**LAC3 Laccase-3, Arabidopsis thaliana**

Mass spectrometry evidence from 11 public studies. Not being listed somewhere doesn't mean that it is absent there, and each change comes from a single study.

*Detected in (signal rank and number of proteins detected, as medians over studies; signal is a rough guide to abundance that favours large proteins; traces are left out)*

- root  no. 1600 of 5700 (6 studies, 440 to 1900)
- shoot  no. 2300 of 6100 (2 studies, 1400 to 3300)
- seedling  no. 2400 of 5700 (4 studies, 1500 to 3900)

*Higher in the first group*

- Arabidopsis thaliana Col-0 plants; nitrogen starvation vs control with nitrogen: 2.5× (n=4)
- Arabidopsis thaliana plants; nitrogen starvation vs control with nitrogen, in atg5 knockout: 4.7× (n=4)
- Arabidopsis thaliana plants; nitrogen starvation vs control with nitrogen, in atg7 knockout: 6.5× (n=4)
- Arabidopsis thaliana plants; nitrogen starvation vs control with nitrogen, in atg8 nine-gene mutant: 1.8× (n=4)

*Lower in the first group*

- roots of 11-day-old Arabidopsis thaliana seedlings; 10 mM KNO3 vs 1 mM KNO3, in anac mutant: 2.1× (n=3)
- roots of 14-day-old Arabidopsis thaliana seedlings grown on MS Gelzan plates; proUBQ10::sfGFP-MfnG (OMY-producing) vs wild type: 2.2× (n=3)
- 12-day-old Arabidopsis thaliana seedlings; snap33-1 mutant vs wild type: 2.3× (n=3)